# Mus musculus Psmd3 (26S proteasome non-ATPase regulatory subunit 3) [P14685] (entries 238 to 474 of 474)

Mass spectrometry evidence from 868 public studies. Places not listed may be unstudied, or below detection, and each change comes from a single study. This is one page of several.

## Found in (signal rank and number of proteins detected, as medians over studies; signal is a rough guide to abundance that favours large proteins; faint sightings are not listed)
- astrocytes  #1100 of 6800 (2 studies, 480 to 1800)
- pancreatic cancer cells  #1200 of 7100 (1 study)
- lineage-negative bone marrow cells  #880 of 4000 (1 study)
- blood myeloid cells  #1100 of 6000 (1 study)
- gonadal white adipocytes  #1200 of 7600 (1 study)
- 4-cell embryo  #580 of 1700 (4 studies, 440 to 980)
- jejunum  #940 of 4500 (4 studies, 460 to 1400)
- forebrain  #960 of 4700 (2 studies, 760 to 1200)
- hippocampus  #920 of 4200 (43 studies, middle half 760 to 1200)
- mixed forebrain culture  #810 of 3300 (1 study)
- back skin dermis  #610 of 1900 (1 study)
- right ventricle  #980 of 4800 (4 studies, 770 to 1000)
- abscess interface (Mus musculus with Staphylococcus aureus)  #660 of 2200 (1 study)
- blood plasma  #590 of 1700 (2 studies, 160 to 1000)
- hepatoma cells  #1300 of 8600 (1 study)
- C2C12 myotubes  #870 of 3700 (4 studies, 460 to 1000)
- striatum  #1100 of 5400 (8 studies, middle half 470 to 1200)
- corpus callosum  #1000 of 5100 (2 studies, 870 to 1200)
- 2-cell embryo  #620 of 1800 (2 studies, 520 to 730)
- cecum  #950 of 4200 (1 study)
- kidney  #1000 of 4800 (28 studies, middle half 740 to 1200)
- small intestine epithelium  #970 of 4200 (2 studies, 500 to 1400)
- gonadal adipose tissue  #1200 of 6400 (1 study)
- synovial fluid  #660 of 2000 (1 study)
- muscle-tendon junction  #880 of 3400 (1 study)
- peripheral nerve  #820 of 2900 (1 study)
- mIMCD-3 cells  #1100 of 5100 (2 studies, 550 to 1600)
- dendritic cells  #360 of 560 (1 study)
- heart  #920 of 3500 (34 studies, middle half 690 to 1100)
- gastrocnemius muscle  #850 of 3100 (6 studies, 530 to 970)
- intestinal organoids  #1000 of 4600 (3 studies, 400 to 1100)
- retina  #860 of 3100 (15 studies, middle half 460 to 1100)
- adipose tissue  #1300 of 6500 (1 study)
- olfactory bulb  #950 of 3600 (3 studies, 880 to 1600)
- skin  #830 of 2600 (4 studies, 800 to 1100)
- sciatic nerve  #1200 of 5500 (6 studies, 760 to 2300)
- saliva  #850 of 2700 (1 study)
- calvaria  #1100 of 4600 (1 study)
- prostate  #910 of 3100 (2 studies, 890 to 920)
- brown adipose tissue  #1100 of 4300 (11 studies, middle half 760 to 1300)
- frontal cortex  #1200 of 5400 (2 studies, 1000 to 1400)
- spinal cord  #950 of 3300 (5 studies, 590 to 1200)
- suprachiasmatic nucleus  #650 of 1500 (1 study)
- Hoxb8-derived neutrophils  #1100 of 3900 (1 study)
- brainstem  #1200 of 5000 (2 studies, 650 to 1700)
- kidney (Mus musculus with Mouse kidney parvovirus)  #790 of 2100 (1 study)
- cornea  #580 of 1100 (1 study)
- aorta  #1000 of 3600 (5 studies, 840 to 1600)
- intestinal epithelial cells  #1500 of 7300 (1 study)
- ileum  #690 of 1600 (3 studies, 640 to 720)
- aortic arch  #770 of 1900 (2 studies, 600 to 940)
- hippocampal CA pyramidal cell layer  #1100 of 3800 (1 study)
- subcutaneous white adipose tissue  #1400 of 6100 (3 studies, 1300 to 1700)
- spleen T cells  #1000 of 3300 (1 study)
- epididymal white adipose tissue  #1300 of 4800 (5 studies, 370 to 1800)
- dentate gyrus granule cell layer  #1100 of 3700 (1 study)
- pelvis  #1400 of 6100 (1 study)
- MIN6 cells  #1400 of 5600 (2 studies, 740 to 2000)
- medial prefrontal cortex  #900 of 2400 (1 study)
- tendon  #1000 of 3000 (2 studies, 860 to 1200)
- hypothalamus  #1300 of 5000 (8 studies, middle half 1100 to 1600)
- splenic CD4+ T cells  #770 of 1700 (1 study)
- colonic mucus  #730 of 1500 (1 study)
- subcutaneous adipose tissue  #1500 of 6200 (2 studies, 1100 to 1900)
- kidney abscess (Mus musculus with Staphylococcus aureus)  #870 of 2100 (1 study)
- RIL-175 cells  #830 of 1900 (1 study)
- forearm bone  #1500 of 6400 (1 study)
- oocytes and preimplantation embryos  #990 of 2600 (1 study)
- pancreatic epithelial cells  #1400 of 5400 (1 study)
- tibialis anterior muscle  #860 of 2000 (3 studies, 500 to 1200)
- hepatocellular carcinoma tumor  #650 of 1100 (1 study)
- primary hepatocytes  #1400 of 4900 (2 studies, 1200 to 1600)
- kidney cortex  #830 of 1800 (1 study)
- aortic root  #1000 of 2400 (1 study)
- heart infarct border zone  #1100 of 2900 (1 study)
- brain endothelial cells  #1400 of 4300 (5 studies, 990 to 1800)
- nucleus accumbens  #900 of 1900 (3 studies, 790 to 1100)
- intestine  #1600 of 6000 (4 studies, 550 to 2600)
- visceral adipose tissue  #1700 of 6300 (2 studies, 1100 to 2300)
- ileum (Mus musculus with Schistosoma mansoni)  #690 of 1100 (1 study)
- cerebellum  #1300 of 3600 (11 studies, middle half 920 to 1500)
- motor cortex  #980 of 2100 (1 study)
- colon crypt stem cells  #870 of 1600 (1 study)
- circle of Willis  #1400 of 4000 (1 study)
- femur  #1700 of 6200 (1 study)
- colon absorptive progenitor cells  #900 of 1600 (1 study)
- bone marrow-derived macrophages (Mus musculus with Mycobacterium avium)  #1000 of 2100 (1 study)
- small mesenteric artery  #730 of 1100 (1 study)
- middle cerebral artery  #740 of 1100 (1 study)
- kidney tubules  #1800 of 6100 (2 studies, 1500 to 2000)
- colon enterocytes  #880 of 1500 (1 study)
- glomerulus  #1500 of 4200 (5 studies, 660 to 2700)
- cerebrospinal fluid  #1400 of 2800 (1 study)
- liver-recruited macrophages  #2000 of 4600 (1 study)
- mast cells  #2400 of 6600 (1 study)
- superior mesenteric artery  #1400 of 2400 (1 study)
- intestinal crypts  #2000 of 3800 (2 studies, 1200 to 2700)
- dentate gyrus  #2000 of 3800 (2 studies, 2000 to 2100)
- Purkinje cells  #1700 of 2600 (1 study)
- hippocampal graft (Homo sapiens with Mus musculus)  #5100 of 7600 (1 study)

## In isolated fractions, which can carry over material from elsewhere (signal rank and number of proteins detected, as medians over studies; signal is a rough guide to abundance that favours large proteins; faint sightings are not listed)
- macrophages, ribosomes  #78 of 1400 (1 study)
- C2C12 cells, nucleus  #160 of 5800 (1 study)
- SCLC cells, extracellular vesicles  #100 of 2300 (1 study)
- neocortex, 80S ribosomes  #150 of 2200 (1 study)
- embryonic tissues, ribosomes  #92 of 570 (1 study)
- skeletal muscle, cytosol  #150 of 1500 (1 study)
- small intestinal epithelial cells, cytosol  #280 of 4900 (1 study)
- RAW264.7 osteoclast-like cells, extracellular vesicles  #100 of 610 (1 study)
- cortical neurons, membranes  #190 of 1900 (1 study)
- embryonic stem cells, ribosome pellet  #120 of 730 (1 study)
- liver, post-nuclear supernatant  #270 of 3800 (1 study)
- MH-S cells, extracellular vesicles  #290 of 4300 (1 study)
- liver, extracellular vesicles  #170 of 1400 (1 study)
- stem cells, chromatin  #310 of 4300 (1 study)
- mesothelial cells, cytosol  #310 of 4200 (1 study)
- primary myoblasts, cytoplasm  #310 of 3800 (1 study)
- heart left ventricle, soluble fraction  #330 of 3800 (1 study)
- embryonic fibroblasts, cytoplasm  #240 of 2000 (1 study)
- embryonic stem cells, ribosome-associated proteins  #140 of 730 (1 study)
- embryonic stem cells, cytosol  #310 of 3300 (1 study)
- bone marrow, cytoplasm  #500 of 7300 (1 study)
- C2C12 cells, cytoplasm  #510 of 6900 (1 study)
- astrocytes, culture medium  #360 of 3400 (1 study)
- pancreas, soluble fraction  #400 of 4000 (1 study)
- hepatic stellate cells, cytosol  #360 of 3100 (1 study)
- TKE2 cells, extracellular vesicles  #220 of 1200 (1 study)
- cerebral cortex, synaptoneurosomes  #590 of 8600 (1 study)
- neocortex, polysomes  #280 of 2000 (1 study)
- liver, cytoplasm  #530 of 6600 (1 study)
- testis, 80S ribosomes  #240 of 1400 (1 study)
- gastrocnemius muscle, soluble fraction  #430 of 4300 (1 study)
- embryonic fibroblasts, membranes  #440 of 3700 (1 study)
- MC3T3-E1 cells, matrix vesicles  #300 of 1600 (1 study)
- J774 macrophages, light membranes  #440 of 3100 (1 study)
- brain endothelial cells, extracellular vesicles  #590 of 4900 (1 study)
- brain, extracellular vesicles  #540 of 3700 (1 study)
- cortical neuron soma, soma  #670 of 5800 (1 study)
- cortical neuron neurites, neurites  #620 of 4500 (1 study)
- pancreas, extracellular matrix-enriched fraction  #320 of 1200 (1 study)
- skeletal muscle, soluble fraction  #520 of 3100 (1 study)
- skeletal muscle, insoluble fraction  #400 of 1800 (1 study)
- cerebral cortex, cytosol  #880 of 8200 (1 study)
- pancreatic cancer cells, culture medium  #510 of 2800 (1 study)
- heart, membranes  #700 of 4900 (1 study)
- hippocampus, cytosol  #890 of 7800 (1 study)
- brain microvessels, microvascular fragments  #960 of 9100 (1 study)
- brown adipose tissue, mitochondria  #680 of 4300 (1 study)
- intestinal organoids, mitochondria  #540 of 2700 (1 study)
- mesothelial cells, membranes  #810 of 6000 (1 study)
- small intestinal epithelial cells, membranes  #870 of 6400 (1 study)
- embryonic fibroblasts, chromatin gradient fraction 2  #480 of 1900 (1 study)
- brain, synaptic vesicles  #640 of 3100 (1 study)
- brain endothelial cells, culture medium  #520 of 2000 (1 study)
- T-cell blasts, exosomes  #650 of 3100 (1 study)
- dermal microvascular endothelial cells, extracellular vesicles  #670 of 3300 (1 study)
- primary hepatocytes, culture medium  #630 of 2900 (1 study)
- lung, extracellular vesicles  #720 of 3600 (1 study)
- frontal cortex, synaptosomes  #670 of 3000 (1 study)
- T-cell blasts, T-cell immunological synaptosomes  #710 of 3300 (1 study)
- retina, membranes  #830 of 4200 (1 study)
- liver, membranes  #750 of 3500 (1 study)
- early differentiated embryonic stem cells, chromatin  #830 of 4200 (1 study)
- retina photoreceptor segments, photoreceptor segments  #720 of 3000 (1 study)
- 9091 pancreatic cancer cells, culture medium  #710 of 2700 (1 study)
- bone marrow neutrophils, neutrophil extracellular traps  #920 of 4600 (1 study)
- E0771 LM2 cells, plasma membrane  #800 of 3300 (1 study)
- embryonic stem cells, nucleus  #1100 of 5400 (2 studies, 410 to 1700)
- heart, decellularized extracellular matrix  #740 of 2600 (1 study)
- iKras PDAC cells, OOPS organic phase  #750 of 2600 (1 study)
- bone marrow neutrophils, neutrophil extracellular traps (Mus musculus with SFTS virus)  #950 of 4200 (1 study)
- cortical cultures, culture medium (Mus musculus with Human alphaherpesvirus 1)  #760 of 2600 (1 study)
- epiblast stem cells, chromatin  #950 of 4000 (1 study)
- spinal cord, insoluble fraction  #940 of 3800 (1 study)
- cancer-associated fibroblasts, culture medium  #920 of 3400 (1 study)
- striatum, synaptosomes  #1500 of 7800 (1 study)
- cerebral cortex, synaptosomes  #1300 of 6400 (2 studies, 910 to 1800)
- GT1-7 cells, mitochondria  #1000 of 3400 (1 study)
- gonadal white adipocytes, culture medium  #1500 of 6900 (1 study)
- GT1-7 cells, light organelle pellet  #1000 of 3500 (1 study)
- brain, membranes  #1200 of 4300 (2 studies, 1100 to 1200)
- hippocampus, synaptosomes  #1500 of 6400 (2 studies, 900 to 2000)
- hepatic stellate cells, membranes  #1200 of 3900 (1 study)
- bone marrow, membranes  #2000 of 8500 (1 study)
- embryonic stem cells, chromatin  #1800 of 6100 (2 studies, 1200 to 2300)

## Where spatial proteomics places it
- proteasome  kidney, liver, tibialis anterior muscle, E14TG2a cells
- cytosol  RAW264.7 cells

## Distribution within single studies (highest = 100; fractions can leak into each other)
- blastocyst 100, morula 52, 8-cell embryo 29, 1-cell embryo 25, down to 4-cell embryo 22
- spleen 100, thymus 88, lung 30, kidney 12
- blastocyst 100, morula 74, 8-cell embryo 64, MII oocytes 54, down to late 2-cell embryo 45
- paw skin 100, dorsal root ganglion 81, dorsal spinal cord 56, sciatic nerve 37
- fractions of neural stem cells: cytosol 100, whole 54, nucleus 14
- retina 100, cone photoreceptors 26
- fractions of 4T1 cells: 2800 g pellet 100, large extracellular vesicles 47, small extracellular vesicles 43, blebbisomes 25, down to motile vesicles 4

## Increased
- high-fat diet vs regular chow diet, 6 months — aorta of Ldlr-deficient mice — 1.6× (n=4)
- TLR9 ligand added vs none, in wild-type B cells stimulated with anti-IgM and anti-CD40 — splenic CD23+ B cells from mice, purified and stimulated in vitro — 1.3× (n=4)
- TLR9 ligand added vs none, in Rock1 knockout B cells stimulated with anti-IgM and anti-CD40 — splenic CD23+ B cells from mice, purified and stimulated in vitro — 1.3× (n=4)
- mTOR inhibitor (5 days) vs normal E4.5 — single pre-implantation mouse embryos — 1.7× (n=4)
- 8 weeks high-fat diet vs 8 weeks regular chow — epididymal visceral white adipose tissue of mice — 2× (n=5)
- 4 weeks high-fat diet then 4 weeks chow vs 8 weeks regular chow — epididymal visceral white adipose tissue of mice — 2.4× (n=5)
- medium from Atg7 knockout adipocytes vs medium from wild type adipocytes, both on high-fat diet — medium conditioned for 24 h by gonadal white adipose tissue adipocytes from high-fat-diet-fed mice — 1.5× (n=4)
- Bud23 knockout (Mck-Cre) vs Cre-negative littermate control — hearts of 26-day-old Bud23 fl/fl mice — 1.6× (n=3)
- hypoxia (10% O2) 48 h vs normoxia — mouse HL-1 cardiomyocyte cells — 1.5× (n=3)
- high-fat diet with ethanol in drinking water vs untreated — peptidisc membrane protein library from liver of mice — 13× (n=3)
- morula vs 8-cell embryo — mouse oocytes and pre-implantation embryos, zona pellucida removed — 1.7× (n=2)
- valinomycin with oleic acid vs valinomycin alone — mouse NIH-3T3 fibroblasts — 1.6× (n=3)
- 24 h 2D culture of primary hepatocytes vs whole liver — primary hepatocytes isolated from liver of adult male C57BL/6NTac mice and 2D-cultured vs liver of adult male C57BL/6NTac mice — 3.2× (n=8)
- IFN-γ activation vs resting — phagosomes isolated from RAW264.7 mouse macrophages — 3.4× (n=3)
- activated (CD11a-positive) vs control (CD11a-negative) CD4+ T cells, in P2rx7 knockout mice — flow-sorted splenic CD4+ T cells from Plasmodium chabaudi-infected mice at day 6 of infection — 1.6× (n=3)

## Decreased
- aged vs postnatal day 25 — brain of mice — 4.1× (n=3)
- 4 weeks vs 1 week of age — brain of C57BL/6J mice — 1.5× (n=9)
- day 21 vs day 7 of osteogenic differentiation — matrix vesicles isolated from extracellular matrix of MC3T3-E1 mouse osteoblast cultures — 1.9× (n=3)
- valinomycin vs vehicle — mouse NIH-3T3 fibroblasts — 1.6× (n=3)

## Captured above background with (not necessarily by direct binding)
- anti-EZH2 pull-down vs IgG control — immunoprecipitates from the cytoplasmic fraction of mouse B16 melanoma cells — 2.5× (n=3)
- TurboID-expressing cells vs untransduced cells, both with biotin and PBS — streptavidin pull-downs of biotinylated proteins from BV-2 mouse microglia expressing TurboID alone vs streptavidin pull-downs of biotinylated proteins from untransduced BV-2 mouse microglia — 7.7× (n=3)
- anti-Menin pull-down vs control IgG pull-down — cerebral cortex of E18.5 mouse embryos — quantified only in Menin IP (n=2)
- AMPK-alpha pull-down vs normal IgG pull-down, after sciatic nerve axotomy — immunoprecipitates from lysed sciatic dorsal root ganglia of adult mice — 16× (n=2)
- FLAG-Eif4a2 PTC pull-down vs empty FLAG vector — anti-FLAG pull-downs from Eif4a2-knockout mouse embryonic stem cells — 12× (n=3)
- RACK2 pull-down vs beads without RACK2 — pull-downs with avidin beads from mouse liver lysate — 4.2× (n=2)
- FLAG-Trnp1 pull-down vs untagged Trnp1 control — anti-FLAG pull-downs from nuclear extracts of mouse P19 cells expressing Trnp1 — 5.7× (n=3)
- wild-type Cplx4 peptide pull-down vs SNARE-binding-deficient mutant Cplx4 peptide pull-down — Cplx4 peptide affinity purifications from detergent extracts of adult mouse retina — 2.1× (n=6, technical repeats)
- R3 peptide pull-down vs A3 control peptide pull-down — pull-downs with biotinylated peptides from sciatic nerve axoplasm of mice — quantified only in R3 peptide (n=3)
- R4 peptide pull-down vs N4 control peptide pull-down — pull-downs with biotinylated peptides from sciatic nerve axoplasm of mice — quantified only in R4 peptide (n=3)

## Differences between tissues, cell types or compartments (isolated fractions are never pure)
- MoVes vs small EVs — extracellular vesicles from mouse 4T1 breast cancer cells — 11× lower (n=3)
- MoVes vs large EVs — extracellular vesicles from mouse 4T1 breast cancer cells — 15× lower (n=3)
- brain capillary fraction vs whole brain lysate — Mus musculus — 2.5× lower (n=4)
- isolated brain endothelial cells vs full brain tissue — Mus musculus — 1.6× lower (n=4)
- liver vs brain — Mus musculus — 1.5× higher (n=2)
- lung vs kidney — Mus musculus — 2.2× higher (n=3)
- nucleus vs whole cell input — mouse neural stem cells — 3.7× lower (n=4)
- nucleus vs cytosol — mouse neural stem cells — 6.8× lower (n=4)
- outer nuclear layer vs photoreceptor segments, in control mice — Mus musculus — 1.6× lower (n=6)
- TIS vs parental cell lysate — Mus musculus T-cell blasts — 2.1× lower (n=3)

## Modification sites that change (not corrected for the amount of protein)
- S43 phosphorylation (P14685): pilocarpine-induced status epilepticus vs mock treatment, both 24 h after, diazepam given to both — hippocampus of adult male C57BL/6N mice — 1.4× higher (n=4)
- S45 phosphorylation (P14685): pilocarpine-induced status epilepticus vs mock treatment, both 24 h after, diazepam given to both — hippocampus of adult male C57BL/6N mice — 1.3× higher (n=4)
- S6 phosphorylation (P14685): Dp1Tyb (three Dyrk1a copies) vs Dp1Tyb with Dyrk1a reduced to two copies — embryonic hearts of E13.5 mice — 1.4× higher (n=5)
- Y453 phosphotyrosine (P14685): Fgfr2 lacking exon 18 vs full-length Fgfr2 — mouse NMuMG mammary epithelial cells stably expressing the indicated construct — 2.7× higher (n=3)